Title: F17A17.1 (Putative ribulose-1,5-bisphosphate carboxylase/oxygenase small subunit N-methyltransferase I) in Arabidopsis thaliana

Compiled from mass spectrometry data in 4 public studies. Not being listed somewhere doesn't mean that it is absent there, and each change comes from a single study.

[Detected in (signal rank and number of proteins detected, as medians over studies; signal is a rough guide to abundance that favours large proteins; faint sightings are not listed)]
seedling | #2500 of 5300 (2 studies, 2000 to 3100)
whole plant | #6500 of 10000 (1 study)

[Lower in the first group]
rosette leaves of hydroponically grown Arabidopsis thaliana Col-0 plants | simultaneous copper and iron deficiency vs control | quantified only in control (n=4)
whole Arabidopsis thaliana plants | var1-1 mutant vs wild type, under cold stress at 12 °C | 2.7x (n=3)